# SM 18:1;O2/19:0

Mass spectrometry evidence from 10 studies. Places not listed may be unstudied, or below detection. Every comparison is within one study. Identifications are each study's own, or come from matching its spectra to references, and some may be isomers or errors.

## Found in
blood plasma (Homo sapiens); 2 studies
skeletal muscle (Danio rerio); 1 study
temporal cortex (Brodmann area 38) (Homo sapiens); 1 study
brain (Mesocricetus auratus); 1 study
lung (Mus musculus); 1 study
lung (Mus musculus with Mycobacterium tuberculosis); 1 study
cerebral cortex (Mus musculus); 1 study
bone marrow-derived macrophages (Mus musculus); 1 study

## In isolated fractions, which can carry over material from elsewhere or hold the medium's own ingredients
frontal cortex, extracellular vesicles (Homo sapiens); 1 study

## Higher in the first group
colorectal cancer vs healthy controls — human feces — 2-fold (n=30)

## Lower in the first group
LPS plus IFNγ vs untreated — bone marrow-derived macrophages from mice — 2.5-fold (n=4)
12 weeks after Mycobacterium tuberculosis infection vs uninfected — lung of adult female BALB/c mice — 2.3-fold (n=5)